Proteome of field-grown Brassica oleracea vegetables pooled across cultivars and harvest seasons (rows 1–221 of 3980)

Edible tissue from several Brassica oleracea cultivars, such as cabbage-type vegetables, was harvested from field plots over the harvest seasons of three consecutive years, and the pooled protein content was profiled. These crops accumulate sulfur-containing defence compounds, the glucosinolates and S-methyl-L-cysteine sulfoxide. When the tissue is damaged, the enzyme myrosinase hydrolyses glucosinolates into isothiocyanates, nitriles and related products, and accessory proteins steer which products form. The proteome was collected to relate levels of these compounds and their breakdown products to the enzymes behind them.

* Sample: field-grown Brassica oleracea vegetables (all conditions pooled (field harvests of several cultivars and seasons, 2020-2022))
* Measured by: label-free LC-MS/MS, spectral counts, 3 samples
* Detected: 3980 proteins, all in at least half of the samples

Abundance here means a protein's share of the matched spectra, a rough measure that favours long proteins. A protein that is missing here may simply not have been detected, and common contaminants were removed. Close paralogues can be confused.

1. XP_013586788.1 (annexin D1) [0.69%]
2. XP_013589778.1 (jacalin-related lectin 34-like isoform X1) [0.63%]
3. XP_013586115.1 (elongation factor 1-alpha 1-like) [0.56%]
4. XP_013592119.1 (fructose-bisphosphate aldolase, cytoplasmic isozyme) [0.55%]
5. XP_013586961.1 (glyceraldehyde-3-phosphate dehydrogenase, cytosolic) [0.54%]
6. XP_013610015.1 (phospholipase D alpha 2) [0.44%]
7. XP_013620177.1 (elongation factor 2) [0.43%]
8. Bo01163s010.1 (Lipoxygenase) [0.42%, seen in 2 of 3]
9. XP_013587156.1 (dehydrin ERD10-like) [0.41%]
10. XP_013592673.1 (GDSL esterase/lipase At1g54020-like) [0.41%]
11. XP_013611136.1 (FK506-binding protein 4) [0.41%]
12. XP_013592240.1 (lipoxygenase 2, chloroplastic-like) [0.4%]
13. XP_013610798.1 (probable mediator of RNA polymerase II transcription subunit 37e) [0.39%]
14. XP_013592593.1 (phosphoglycerate kinase, cytosolic-like) [0.36%]
15. XP_013619511.1 (5-methyltetrahydropteroyltriglutamate--homocysteine methyltransferase 1-like) [0.36%]
16. XP_013591575.1 (formate--tetrahydrofolate ligase) [0.36%]
17. Bo4g045800.1 [0.35%, seen in 2 of 3]
18. XP_013592580.1 (dehydrin ERD14) [0.34%]
19. XP_013628999.1 (ATP synthase subunit beta-3, mitochondrial-like) [0.34%, seen in 2 of 3]
20. XP_013630506.1 (bifunctional enolase 2/transcriptional activator-like) [0.33%]
21. YP_004927463.1 (atp1 (mitochondrion)) [0.33%]
22. XP_013628976.1 (NADP-dependent malic enzyme 2) [0.32%]
23. XP_013592365.1 (alcohol dehydrogenase class-P) [0.32%]
24. XP_013637785.1 (probable UTP--glucose-1-phosphate uridylyltransferase 2) [0.32%]
25. XP_013592067.1 (V-type proton ATPase catalytic subunit A) [0.32%]
26. XP_013621015.1 (low-temperature-induced 65 kDa protein-like) [0.3%]
27. XP_013614755.1 (14-3-3-like protein GF14 nu) [0.29%]
28. XP_013599345.1 (alcohol dehydrogenase class-3) [0.28%]
29. XP_013636487.1 (adenosylhomocysteinase 1) [0.28%]
30. XP_013611684.1 (sucrose synthase 1-like) [0.28%]
31. XP_013625930.1 (5-methyltetrahydropteroyltriglutamate--homocysteine methyltransferase 1) [0.27%]
32. XP_013599404.1 (endoplasmin homolog) [0.27%]
33. XP_013636830.1 (uncharacterized protein LOC106342443 isoform X1) [0.26%]
34. XP_013586897.1 (60S ribosomal protein L4-1-like) [0.26%]
35. XP_013598075.1 (mediator of RNA polymerase II transcription subunit 37f) [0.26%]
36. XP_013592529.1 (protein disulfide isomerase-like 1-2) [0.26%]
37. XP_013605965.1 (uncharacterized protein LOC106312840) [0.26%]
38. XP_013584322.1 (malate dehydrogenase, cytoplasmic 1) [0.25%]
39. XP_013620366.1 (alpha-glucan phosphorylase 1-like isoform X1) [0.24%]
40. Bo2g075590.1 (Kinesin-like protein) [0.24%, seen in 2 of 3]
41. XP_013625619.1 (heat shock protein 90-2-like) [0.23%]
42. XP_013595450.1 (MLP-like protein 423) [0.22%]
43. XP_013605807.1 (probable phosphoglucomutase, cytoplasmic 1) [0.22%]
44. XP_013604487.1 (transketolase-1, chloroplastic) [0.22%]
45. XP_013628993.1 (mediator of RNA polymerase II transcription subunit 37f-like) [0.22%]
46. XP_013611822.1 (actin-7-like) [0.21%]
47. XP_013621043.1 (heat shock protein 90-2-like) [0.21%]
48. Bo3g107240.1 (Tubulin beta-2 chain) [0.2%, seen in 2 of 3]
49. XP_013586356.1 (jacalin-related lectin 35) [0.2%]
50. XP_013592834.1 (cytosolic isocitrate dehydrogenase) [0.2%]
51. XP_013605424.1 (protein disulfide isomerase-like 1-1) [0.2%]
52. XP_013612869.1 (formate dehydrogenase, mitochondrial) [0.2%]
53. XP_013629134.1 (chaperonin CPN60, mitochondrial) [0.2%]
54. XP_013597907.1 (aconitate hydratase 2, mitochondrial-like) [0.19%]
55. XP_013628861.1 (phosphoenolpyruvate carboxylase 1) [0.19%]
56. XP_013599265.1 (bark storage protein A-like) [0.19%]
57. XP_013611453.1 (peptidyl-prolyl cis-trans isomerase) [0.19%]
58. XP_013628301.1 (chaperone protein ClpC1, chloroplastic) [0.19%]
59. XP_013616144.1 (2-Cys peroxiredoxin BAS1, chloroplastic) [0.19%]
60. Bo11959s010.1 [0.18%, seen in 2 of 3]
61. XP_013635883.1 (ribulose bisphosphate carboxylase small chain F1, chloroplastic isoform X1) [0.18%]
62. XP_013612682.1 (60S ribosomal protein L3-1) [0.18%]
63. XP_013602125.1 (putative lactoylglutathione lyase) [0.18%]
64. XP_013591733.1 (methylenetetrahydrofolate reductase 1) [0.18%]
65. XP_013628642.1 (cystine lyase CORI3-like) [0.18%, seen in 2 of 3]
66. XP_013631262.1 (nitrile-specifier protein 2-like) [0.18%]
67. XP_013600835.1 (major latex allergen Hev b 5-like) [0.18%]
68. XP_013636956.1 (fasciclin-like arabinogalactan protein 8) [0.18%]
69. XP_013592792.1 (malate dehydrogenase 1, mitochondrial-like) [0.18%]
70. XP_013620873.1 (calnexin homolog 1-like) [0.18%]
71. XP_013622056.1 (jacalin-related lectin 22-like) [0.17%]
72. XP_013588490.1 (universal stress protein YxiE-like) [0.17%]
73. XP_013605515.1 (probable elongation factor 1-gamma 1) [0.17%]
74. XP_013586514.1 (glutathione S-transferase DHAR1, mitochondrial) [0.17%]
75. XP_013615084.1 (UDP-arabinopyranose mutase 2) [0.17%]
76. XP_013586404.1 (eukaryotic initiation factor 4A-1-like isoform X1) [0.17%, seen in 2 of 3]
77. XP_013597927.1 (uncharacterized protein LOC106306022 isoform X1) [0.17%]
78. XP_013622080.1 (glutathione S-transferase F9-like) [0.17%]
79. XP_013608336.1 (delta(24)-sterol reductase-like) [0.17%]
80. XP_013612129.1 (UDP-glucose 6-dehydrogenase 3-like) [0.16%]
81. XP_013630922.1 (bifunctional enolase 2/transcriptional activator-like) [0.16%]
82. XP_013592857.1 (probable monodehydroascorbate reductase, cytoplasmic isoform 3) [0.16%]
83. XP_013599001.1 (protein disulfide isomerase-like 1-1) [0.16%]
84. XP_013611373.1 (cysteine proteinase inhibitor 1) [0.16%]
85. XP_013621224.1 (ADP,ATP carrier protein 2, mitochondrial-like) [0.16%, seen in 2 of 3]
86. XP_013601718.1 (aminoacylase-1B-like) [0.16%]
87. XP_013612497.1 (ATP-citrate synthase beta chain protein 2) [0.16%]
88. XP_013587912.1 (epithiospecifier protein-like) [0.15%]
89. Bo7g058180.1 [0.15%, seen in 2 of 3]
90. XP_013620895.1 (nitrilase 2-like) [0.15%]
91. XP_013598621.1 (V-type proton ATPase subunit B3) [0.15%, seen in 2 of 3]
92. XP_013611648.1 (S-adenosylmethionine synthase) [0.15%, seen in 2 of 3]
93. XP_013604208.1 (2,3-bisphosphoglycerate-independent phosphoglycerate mutase 1) [0.15%]
94. XP_013629313.1 (delta-1-pyrroline-5-carboxylate dehydrogenase 12A1, mitochondrial) [0.15%]
95. XP_013621009.1 (patellin-1-like) [0.15%]
96. Bo7g061480.1 (Catalase) [0.15%, seen in 2 of 3]
97. XP_013592288.1 (TSK-associating protein 1 isoform X1) [0.15%]
98. XP_013600808.1 (LOW QUALITY PROTEIN: UDP-glycosyltransferase 75C1) [0.15%]
99. XP_013625070.1 (60S ribosomal protein L8-3) [0.14%]
100. XP_013611797.1 (xylose isomerase isoform X1) [0.14%]
101. XP_013625640.1 (peroxidase 22-like) [0.14%]
102. XP_013585953.1 (pectinesterase/pectinesterase inhibitor 3) [0.14%]
103. XP_013629407.1 (ruBisCO large subunit-binding protein subunit beta, chloroplastic) [0.14%]
104. XP_013592747.1 (glutathione S-transferase U20) [0.14%]
105. XP_013610748.1 (thioredoxin H-type) [0.14%]
106. XP_013636702.1 (serine hydroxymethyltransferase 4-like) [0.14%]
107. XP_013629016.1 (glutathione S-transferase F8, chloroplastic-like) [0.14%]
108. XP_013587765.1 (TSK-associating protein 1-like) [0.13%]
109. XP_013599760.1 (cysteine synthase) [0.13%]
110. XP_013602440.1 (uncharacterized protein LOC106309845) [0.13%]
111. Bo5g133150.1 (Phosphoglycerate kinase) [0.13%, seen in 2 of 3]
112. XP_013614220.1 (aspartate aminotransferase, cytoplasmic isozyme 1 isoform X1) [0.13%]
113. XP_013596307.1 (ATPase 2, plasma membrane-type) [0.13%]
114. XP_013594833.1 (adenosine kinase 1) [0.13%]
115. XP_013604553.1 (adenosylhomocysteinase 1-like isoform X1) [0.13%]
116. XP_013636629.1 (triosephosphate isomerase, cytosolic-like) [0.13%]
117. XP_013614383.1 (14-3-3-like protein GF14 psi) [0.13%]
118. XP_013630560.1 (14-3-3-like protein GF14 kappa isoform X1) [0.13%]
119. XP_013635644.1 (probable mitochondrial-processing peptidase subunit beta) [0.13%]
120. XP_013628267.1 (clathrin heavy chain 1-like) [0.13%]
121. XP_013621111.1 (ATP synthase subunit O, mitochondrial-like) [0.13%]
122. XP_013620931.1 (pectin acetylesterase 11 isoform X1) [0.13%]
123. XP_013636911.1 (leucine aminopeptidase 1) [0.13%]
124. XP_013620685.1 (actin-7) [0.13%]
125. XP_013600792.1 (protochlorophyllide reductase B, chloroplastic) [0.13%]
126. XP_013599573.1 (L-ascorbate peroxidase 1, cytosolic) [0.13%]
127. XP_013606861.1 (cystine lyase CORI3-like) [0.13%]
128. XP_013593774.1 (glutathione S-transferase U13-like) [0.13%]
129. Bo6g064480.1 (unknown protein) [0.12%, seen in 2 of 3]
130. XP_013625408.1 (clathrin heavy chain 1-like) [0.12%]
131. XP_013604269.1 (leucine--tRNA ligase, cytoplasmic-like) [0.12%]
132. XP_013596340.1 (coatomer subunit alpha-2-like) [0.12%]
133. XP_013622502.1 (histone H2B.3) [0.12%]
134. XP_013587234.1 (DNA-damage-repair/toleration protein DRT100) [0.12%]
135. XP_013637326.1 (fructose-bisphosphate aldolase, cytoplasmic isozyme-like) [0.12%]
136. XP_013608607.1 (succinyl-CoA ligase) [0.12%]
137. XP_013636095.1 (40S ribosomal protein S2-3-like) [0.12%]
138. XP_013628175.1 (UDP-arabinopyranose mutase 2) [0.12%]
139. XP_013628686.1 (2-oxoglutarate dehydrogenase, mitochondrial) [0.12%]
140. XP_013585559.1 (clathrin heavy chain 1) [0.12%]
141. XP_013598508.1 (linolenate hydroperoxide lyase, chloroplastic) [0.12%]
142. XP_013630210.1 (peptidyl-prolyl cis-trans isomerase FKBP62) [0.12%]
143. XP_013609009.1 (beta-glucosidase 44) [0.12%]
144. XP_013602975.1 (plasma membrane-associated cation-binding protein 1) [0.12%]
145. XP_013607907.1 (D-3-phosphoglycerate dehydrogenase 1, chloroplastic) [0.12%, seen in 2 of 3]
146. XP_013615497.1 (beta-amylase 5-like) [0.12%]
147. XP_013585864.1 (L-ascorbate peroxidase 1, cytosolic-like) [0.12%]
148. XP_013587459.1 (guanine nucleotide-binding protein subunit beta-like protein) [0.12%]
149. XP_013621828.1 (chaperonin CPN60, mitochondrial) [0.12%]
150. Bo9g171700.1 [0.12%, seen in 2 of 3]
151. XP_013611620.1 (uncharacterized protein At5g02240) [0.11%]
152. XP_013611987.1 (tubulin alpha-3 chain isoform X1) [0.11%, seen in 2 of 3]
153. XP_013613539.1 (uncharacterized protein At5g39570) [0.11%]
154. XP_013614763.1 (glutathione S-transferase F3) [0.11%]
155. XP_013607684.1 (gamma-aminobutyrate transaminase POP2, mitochondrial-like) [0.11%]
156. XP_013621525.1 (probable cytosolic oligopeptidase A) [0.11%]
157. Bo9g144810.1 (Protein disulfide-isomerase) [0.11%, seen in 2 of 3]
158. XP_013638385.1 (non-specific phospholipase C3) [0.11%]
159. XP_013625130.1 (probable fructokinase-1) [0.11%]
160. XP_013612367.1 (pyruvate decarboxylase 2) [0.11%]
161. XP_013591750.1 (tubulin alpha-6 chain) [0.11%, seen in 2 of 3]
162. XP_013587224.1 (40S ribosomal protein S5-1-like) [0.11%]
163. XP_013606982.1 (cell division control protein 48 homolog A-like) [0.11%]
164. XP_013636541.1 (NADP-dependent glyceraldehyde-3-phosphate dehydrogenase) [0.11%]
165. Bo8g112320.1 (Superoxide dismutase) [0.11%, seen in 2 of 3]
166. XP_013613847.1 (S-adenosylmethionine synthase 2-like) [0.11%]
167. XP_013622527.1 (adenosine kinase 2) [0.11%]
168. XP_013587308.1 (V-type proton ATPase subunit C-like) [0.11%]
169. XP_013612896.1 (60S ribosomal protein L7-2-like) [0.11%, seen in 2 of 3]
170. XP_013591959.1 (pyruvate kinase, cytosolic isozyme-like) [0.11%]
171. XP_013630707.1 (xyloglucan endotransglucosylase/hydrolase) [0.11%]
172. XP_013587186.1 (probable elongation factor 1-gamma 1) [0.11%]
173. XP_013628156.1 (40S ribosomal protein S3-2) [0.11%, seen in 2 of 3]
174. XP_013588469.1 (ubiquitin-40S ribosomal protein S27a-3) [0.11%]
175. XP_013587701.1 (60S acidic ribosomal protein P0-2-like) [0.11%, seen in 2 of 3]
176. XP_013615370.1 (40S ribosomal protein S6-2 isoform X2) [0.11%, seen in 2 of 3]
177. XP_013612922.1 (mitochondrial phosphate carrier protein 3, mitochondrial-like) [0.11%]
178. XP_013593319.1 (dehydrin ERD10-like) [0.11%]
179. XP_013638535.1 (elongation factor 1-delta 1-like) [0.11%]
180. XP_013599162.1 (probable cinnamyl alcohol dehydrogenase 9) [0.11%]
181. XP_013631025.1 (60S ribosomal protein L10a-2) [0.11%]
182. XP_013587377.1 (glutamine synthetase cytosolic isozyme 1-3) [0.1%]
183. XP_013628323.1 (alpha-glucan phosphorylase 2, cytosolic) [0.1%]
184. XP_013593069.1 (60S ribosomal protein L5-1-like) [0.1%]
185. XP_013636091.1 (ubiquitin-activating enzyme E1 1) [0.1%]
186. XP_013620486.1 (UDP-glycosyltransferase 78D2-like) [0.1%]
187. XP_013583607.1 (60S ribosomal protein L6-1) [0.1%]
188. XP_013605509.1 (leucine aminopeptidase 1) [0.1%]
189. XP_013615865.1 (40S ribosomal protein S9-1) [0.1%]
190. XP_013586987.1 (T-complex protein 1 subunit delta) [0.1%]
191. XP_013604504.1 (alpha-glucan water dikinase 1, chloroplastic isoform X1) [0.1%]
192. XP_013591718.1 (heat shock 70 kDa protein 14-like) [0.1%]
193. Bo7g080710.1 [0.1%, seen in 2 of 3]
194. XP_013631407.1 (60S acidic ribosomal protein P2-2-like) [0.1%]
195. XP_013592464.1 (40S ribosomal protein S18) [0.1%]
196. Bo1g151870.1 (40S ribosomal protein S3a) [0.1%, seen in 2 of 3]
197. XP_013622637.1 (40S ribosomal protein S8-1) [0.099%]
198. XP_013620406.1 (3-isopropylmalate dehydrogenase, chloroplastic) [0.099%]
199. XP_013612986.1 (protein ASPARTIC PROTEASE IN GUARD CELL 2) [0.099%]
200. XP_013583577.1 (enhancer of mRNA-decapping protein 4-like isoform X1) [0.099%]
201. XP_013630270.1 (phosphoserine aminotransferase 1, chloroplastic) [0.098%]
202. XP_013586835.1 (14-3-3-like protein GF14 epsilon isoform X1) [0.098%, seen in 2 of 3]
203. XP_013621780.1 (inactive GDSL esterase/lipase-like protein 25) [0.097%]
204. XP_013591502.1 (metacaspase-4) [0.097%]
205. XP_013605768.1 (uncharacterized protein At3g61260 isoform X2) [0.097%]
206. XP_013585850.1 (biotin carboxylase, chloroplastic) [0.097%]
207. XP_013604311.1 (aspartic proteinase A1) [0.097%]
208. XP_013614082.1 (protein STRICTOSIDINE SYNTHASE-LIKE 8-like) [0.097%]
209. Bo3g064230.1 [0.097%, seen in 2 of 3]
210. Bo9g036880.1 [0.097%, seen in 2 of 3]
211. XP_013620174.1 (myrosinase) [0.097%]
212. Bo5g127540.1 [0.096%, seen in 2 of 3]
213. XP_013635655.1 (peptidyl-prolyl cis-trans isomerase CYP18-4) [0.096%]
214. XP_013620531.1 (probable fructose-bisphosphate aldolase 3, chloroplastic) [0.096%]
215. XP_013588153.1 (40S ribosomal protein SA) [0.096%, seen in 2 of 3]
216. XP_013621687.1 (succinate dehydrogenase [ubiquinone] flavoprotein subunit 1, mitochondrial-like isoform X1) [0.096%]
217. XP_013597487.1 (catalase-3) [0.096%, seen in 2 of 3]
218. XP_013592991.1 (obg-like ATPase 1) [0.095%]
219. XP_013638784.1 (polygalacturonase inhibitor 1-like) [0.094%]
220. XP_013592340.1 (MLP-like protein 43) [0.093%]
221. XP_013593095.1 (non-classical arabinogalactan protein 31-like) [0.093%]

Cytosolic glycolytic enzymes, translation elongation factors and methionine-cycle enzymes (methionine synthase, adenosylhomocysteinase) are among the most abundant proteins, as is common in plant tissue. Jacalin-related lectins, the family that includes myrosinase-binding proteins in crucifers, rank near the top. Dehydrins and a low-temperature-induced protein are also prominent. Values are each protein's share of total spectral counts, not absolute amounts.